mrps-16 – Small ribosomal subunit protein bS16m in Caenorhabditis elegans

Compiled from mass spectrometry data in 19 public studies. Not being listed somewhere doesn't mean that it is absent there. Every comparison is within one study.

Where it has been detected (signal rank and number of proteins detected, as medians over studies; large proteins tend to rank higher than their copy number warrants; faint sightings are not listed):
L4 larva: #1500 of 6000 (1 study)
gonad: #1200 of 2500 (1 study)
larva: #1600 of 3300 (1 study)
whole body: #2000 of 5200 (6 studies, 1200 to 2600)
dauer larva: #1800 of 3100 (1 study)
intestine: #1500 of 2100 (1 study)
young adult: #2400 of 5200 (2 studies, 1900 to 2800)
whole organism: #2100 of 3800 (5 studies, 1700 to 2300)
whole animal: #2900 of 5500 (2 studies, 2600 to 3300)

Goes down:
soluble fraction of lysate from non-synchronized hsp-17 deletion Caenorhabditis elegans heated at 37 °C; added Sip1 vs no added chaperone: 1.8-fold (n=4)
insoluble fraction of lysate from non-synchronized hsp-17 deletion Caenorhabditis elegans heated at 37 °C; added Sip1 vs no added chaperone: 2-fold (n=4)
whole adult C. elegans worms; day 5 vs day 1 of adulthood, wild type: 1.5-fold (n=4)
whole adult C. elegans worms; day 15 vs day 1 of adulthood, wild type: 1.7-fold (n=4)

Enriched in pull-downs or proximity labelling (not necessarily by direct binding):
antiserum co-immunoprecipitations from lysate of mixed-stage Caenorhabditis elegans worms; Hsp16.2 pull-down vs pre-immune serum control, at 20 °C: 2.4-fold (n=3)
oligo(dT) pull-downs from young adult wild-type Caenorhabditis elegans worms; UV-crosslinked vs non-crosslinked oligo(dT) capture, wild type: quantified only in WT crosslinked (n=2)
oligo(dT) pull-downs from young adult vhl-1(ok161) mutant Caenorhabditis elegans worms; UV-crosslinked vs non-crosslinked oligo(dT) capture, vhl-1(ok161) mutant: quantified only in vhl-1 crosslinked (n=2)

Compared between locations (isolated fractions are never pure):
Caenorhabditis elegans; gonad vs intestine, single-worm tissue: 2.1-fold higher (n=6)
Caenorhabditis elegans; gonad vs intestine: 5.2-fold higher (n=3)